Cd55 – Complement decay-accelerating factor, GPI-anchored, Mus musculus [Q61475]

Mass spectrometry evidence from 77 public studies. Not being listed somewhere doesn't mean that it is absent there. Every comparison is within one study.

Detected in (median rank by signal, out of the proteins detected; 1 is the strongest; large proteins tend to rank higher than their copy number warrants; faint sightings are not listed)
- MII oocytes  no. 620 of 5200 (3 studies, 460 to 1100)
- mast cells  no. 900 of 6600 (1 study)
- sperm  no. 830 of 4200 (3 studies, 550 to 1200)
- nucleus pulposus  no. 1400 of 4300 (1 study)
- skin fibroblasts  no. 1600 of 5400 (1 study)
- late 2-cell embryo  no. 1600 of 5200 (2 studies, 1200 to 2000)
- subcutaneous adipose tissue  no. 1800 of 6200 (2 studies, 1600 to 2100)
- cerebrospinal fluid  no. 1000 of 1800 (1 study)
- late 1-cell embryo  no. 1800 of 5200 (2 studies, 1300 to 2300)
- full-grown oocytes  no. 1400 of 3200 (2 studies, 1000 to 1700)
- testis  no. 1900 of 5900 (3 studies, 1600 to 3000)
- thoracic aorta  no. 2300 of 7900 (1 study)
- bronchoalveolar lavage fluid  no. 1200 of 1900 (2 studies, 650 to 1700)
- reticulocytes  no. 1400 of 2700 (1 study)
- saliva  no. 1500 of 2700 (1 study)
- visceral adipose tissue  no. 2300 of 6400 (2 studies, 2200 to 2300)
- sciatic nerve  no. 2300 of 6700 (4 studies, 1800 to 3400)
- naive CD4+ T cells  no. 2000 of 4200 (2 studies, 1700 to 2400)
- mini-oocytes  no. 2600 of 6000 (1 study)
- 1-cell embryo  no. 1700 of 2500 (1 study)
- B cells  no. 2600 of 6000 (1 study)
- dorsal root ganglion  no. 3000 of 7900 (3 studies, 2600 to 3100)
- glomeruli  no. 3400 of 9700 (1 study)
- gastrocnemius muscle  no. 2500 of 4700 (2 studies, 2300 to 2700)
- epididymal white adipose tissue  no. 3000 of 6100 (2 studies)
- brown adipose tissue  no. 3300 of 6600 (2 studies, 2100 to 4400)
- quadriceps muscle  no. 2900 of 4700 (2 studies, 2400 to 3400)
- glomerulus  no. 3600 of 7400 (2 studies, 2600 to 4600)
- round spermatids  no. 3100 of 5200 (1 study)
- pancreatic cancer cells  no. 3600 of 7100 (1 study)
- skeletal muscle  no. 2900 of 4600 (5 studies, 1200 to 3900)
- lung  no. 4000 of 8500 (4 studies, 3200 to 4300)
- cardiac outflow tract  no. 3600 of 6200 (1 study)
- adipose tissue  no. 3800 of 6500 (1 study)
- spleen B cells  no. 3700 of 5900 (2 studies, 3500 to 4000)
- skin  no. 3600 of 5400 (2 studies, 1500 to 5700)
- heart left ventricle  no. 3500 of 5100 (1 study)
- spleen  no. 4600 of 8500 (4 studies, 3700 to 5000)
- colon  no. 4700 of 8800 (3 studies, 4200 to 6400)
- liver sinusoidal endothelial cells  no. 4200 of 6500 (1 study)
- kidney glomerulus  no. 5100 of 8800 (1 study)
- gonadal white adipocytes  no. 4800 of 7600 (1 study)
- activated B cells  no. 4900 of 7800 (2 studies)
- CD4+ T cells  no. 4700 of 7200 (2 studies, 4600 to 4900)
- striatum  no. 5400 of 7800 (1 study)
- intestine  no. 5500 of 8000 (1 study)
- ovary  no. 5500 of 7900 (1 study)

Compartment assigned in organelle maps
- plasma membrane  E14TG2a cells

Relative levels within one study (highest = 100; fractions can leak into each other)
- MII oocytes 100, 4-cell embryo 37, late 2-cell embryo 36, late 1-cell embryo 32, down to blastocyst 9
- sciatic nerve 100, dorsal root ganglion 46, paw skin 27, dorsal spinal cord 14

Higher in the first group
- splenic follicular B cells from mice, sorted and activated in culture with anti-IgM and IL-4 for 24 h; Myc knockout vs control: 1.5-fold (n=3)
- splenic CD23+ B cells from mice, purified and stimulated in vitro; TLR9 ligand added vs none, in wild-type B cells stimulated with anti-IgM and anti-CD40: 2-fold (n=4)
- splenic CD23+ B cells from mice, purified and stimulated in vitro; TLR9 ligand added vs none, in Rock1 knockout B cells stimulated with anti-IgM and anti-CD40: 2-fold (n=4)
- cytoplasmic fraction of bone marrow cells from INR leukemic mice co-cultured with bone marrow endothelial cells; Compound 27 Elovl1 inhibitor (5 days) vs vehicle: 1.7-fold (n=3)
- EpCAM+ colonic epithelial cells sorted from distal colon of C57BL/6 mice; wild-type C. rodentium-attached cells (6 dpi) vs uninfected: 1.9-fold (n=3)
- EpCAM+ colonic epithelial cells sorted from distal colon of C57BL/6 mice; CRM12 C. rodentium-attached cells (6 dpi) vs uninfected: 1.9-fold (n=3)
- EpCAM+ colonic epithelial cells sorted from distal colon of C57BL/6 mice; C. rodentium-attached vs non-attached cells, wild-type infection at 6 dpi: 1.8-fold (n=3)
- EpCAM+ colonic epithelial cells sorted from distal colon of C57BL/6 mice; C. rodentium-attached vs non-attached cells, CRM12 infection at 6 dpi: 1.6-fold (n=3)
- mouse embryonic fibroblasts and early iPSC colonies during reprogramming with Yamanaka factors; CYLD-deficient vs wild-type, day 4 of reprogramming: 1.8-fold (n=3)
- cultured early preimplantation embryos of mice; cycloheximide (12 h) vs untreated (12 h): 2.1-fold (n=2)
- liver of mice; CDAHFD vs regular chow: 1.7-fold (n=6)
- cultured primary mouse mast cells; IL-4 vs untreated: 1.6-fold (n=4)
- cultured primary mouse mast cells; IgE and IL-4 vs untreated: 1.9-fold (n=4)
- cultured primary mouse mast cells; IL-4 and IL-33 vs untreated: 2.2-fold (n=4)
- cultured primary mouse mast cells; IgE, IL-4 and IL-33 vs untreated: 1.9-fold (n=4)
- paw skin (dermis and epidermis) of C57BL/6J mice; 14-week-old vs 4-week-old females: 2.3-fold (n=4)
- sorted male germ cells from mouse testis; round spermatids vs late diplotene spermatocytes: quantified only in Round spermatids (n=3)
- spleen of C57BL/6J mice; 4 weeks vs 1 week of age: 1.6-fold (n=10)
- splenic B cells from adult C57BL/6J mice; fluvastatin pre-treatment vs none, both LPS + IL-4 in normal medium: 2-fold (n=4)
- 24 h urine collections from adult LRP2(fl/fl);apoE-Cre mice; proximal tubule megalin deletion vs Cre-negative control, before cardiac arrest and CPR: 9.5-fold (n=2)
- ventricular septum of male C57BL/6J mice; old (20 months) vs young (3 months): 1.5-fold (n=5)

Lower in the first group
- primary B cells from mouse lymph nodes, activated in culture; LPS + IL-4 stimulation vs naive: 3.1-fold (n=3)
- primary B cells from mouse lymph nodes; activated vs naive: quantified only in Naive (n=3)
- CD19+ B cells sorted from lymph nodes of adult C57BL/6 mice; LPS and IL-4 (24 h) vs naive: 2.5-fold (n=3)
- B cells purified from lymph nodes of adult C57BL/6 mice; anti-CD40 (40 h) vs naive: 2-fold (n=3)
- B cells purified from lymph nodes of adult C57BL/6 mice; anti-CD40 + IL-4 (40 h) vs naive: 18-fold (n=3)
- B cells purified from lymph nodes of adult C57BL/6 mice; anti-IgM (40 h) vs naive: 22-fold (n=3)
- B cells purified from lymph nodes of adult C57BL/6 mice; anti-IgM + anti-CD40 (40 h) vs naive: 49-fold (n=3); this study has 2 more such comparisons
- decellularized extracellular matrix of colon from mice; DSS colitis day 10 vs healthy: 2.3-fold (n=5)
- mouse embryonic fibroblasts and early iPSC colonies during reprogramming with Yamanaka factors; day 3 vs day 0 of reprogramming, CYLD-deficient: 1.9-fold (n=3)
- cultured early preimplantation embryos of mice; untreated culture for 12 h vs 0 h: 3.4-fold (n=2)
- cranial motor neurons induced from mouse embryonic stem cells; cyclopiazonic acid (36 h) vs untreated: 1.5-fold (n=2)
- medium conditioned for 24 h by gonadal white adipose tissue adipocytes from high-fat-diet-fed mice; medium from Atg7 knockout adipocytes vs medium from wild type adipocytes, both on high-fat diet: 1.5-fold (n=4)
- isolated glomeruli of mice; anti-THSD7A IgG vs control IgG, in wild-type mice: 2.2-fold (n=7)
- mouse oocytes and preimplantation embryos; late 1-cell embryo vs MII oocyte: 3-fold (n=3)
- whole lung of C57BL/6 mice; old (24 months) vs young (3 months): quantified only in young (n=4)
- oocyte-like cells (mini-oocytes) induced in culture from mouse embryonic stem cells vs fully grown oocytes collected from ovaries of mice; 4F mini-oocytes (day 21) vs in vivo fully grown oocytes: 1.8-fold (n=3)
- oocyte-like cells (mini-oocytes) induced in culture from mouse embryonic stem cells vs fully grown oocytes collected from ovaries of mice; 8F mini-oocytes (day 21) vs in vivo fully grown oocytes: 2.6-fold (n=3)
- FACS-sorted naive CD4 T cells from mouse lymph nodes; Cmtr1 conditional knockout vs control: 1.5-fold (n=3)
- sciatic nerve of 4-week-old male mice; spared nerve injury vs sham surgery, 14 days after: 1.6-fold (n=6)
- subcutaneous white adipose tissue of male C57BL/6J mice; cold (5 °C) vs thermoneutral (30 °C), 3 weeks: 1.5-fold (n=5)
- visceral white adipose tissue of adult male C57BL/6 mice; high-fat diet vs control diet: 8-fold (n=6)
- visceral white adipose tissue of adult male C57BL/6 mice; high-fat diet in low responders vs control diet: 6-fold (n=6)

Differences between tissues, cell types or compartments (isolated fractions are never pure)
- Mus musculus; dorsal spinal cord vs dorsal root ganglia: 3.2-fold lower (n=6)